== Glycine max LOC100803358 – Lipoxygenase [B3TDK9] ==

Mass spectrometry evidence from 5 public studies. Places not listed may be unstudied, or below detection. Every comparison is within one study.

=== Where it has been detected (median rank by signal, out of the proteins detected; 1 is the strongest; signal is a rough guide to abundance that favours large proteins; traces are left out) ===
• root | rank 190 of 5500 (1 study)
• leaf | rank 140 of 1900 (3 studies, 120 to 1200)
• leaf (Glycine max with Tetranychus urticae) | rank 200 of 840 (1 study)
• radicle | rank 970 of 3100 (1 study)

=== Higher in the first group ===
• Tetranychus urticae infestation (21 days) vs not infested [leaves of soybean plants (Glycine max)]: 4.9x (n=3)

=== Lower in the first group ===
• 50 mM CaCl2 vs water [radicles of germinating soybean seeds]: 8.6x (n=3)